Title: Pseudomonas aeruginosa PA0269 – Carboxymuconolactone decarboxylase-like domain-containing protein

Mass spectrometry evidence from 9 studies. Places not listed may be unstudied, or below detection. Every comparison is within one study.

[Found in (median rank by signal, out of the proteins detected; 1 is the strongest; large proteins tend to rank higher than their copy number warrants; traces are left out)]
* cultured cells | rank 630 of 3100 (8 studies, middle half 390 to 1100)
* cultured cells (Pseudomonas aeruginosa with Pseudomonas phage phiKZ) | rank 1200 of 3300 (1 study)

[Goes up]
* hydrogen peroxide (2 h) vs untreated 2 h control — Pseudomonas aeruginosa clinical isolate LESB58 grown in cation-adjusted Mueller-Hinton broth — 3.1x (n=4)

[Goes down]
* oxaborole-resistant mutant 5 vs wild type — Pseudomonas aeruginosa cultured in LB medium to early stationary phase — 1.7x (n=4)
* oxaborole-resistant mutant 7 vs wild type — Pseudomonas aeruginosa cultured in LB medium to early stationary phase — 1.7x (n=4)
* oxaborole-resistant mutant 10 vs wild type — Pseudomonas aeruginosa cultured in LB medium to early stationary phase — 1.9x (n=4)
* oxaborole-resistant mutant 11 vs wild type — Pseudomonas aeruginosa cultured in LB medium to early stationary phase — 2.7x (n=4)

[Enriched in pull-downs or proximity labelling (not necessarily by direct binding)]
* heme probe IW02 vs DMSO — probe-labelled, biotin-enriched proteins from Pseudomonas aeruginosa PAO1 cells — 3.6x (n=4)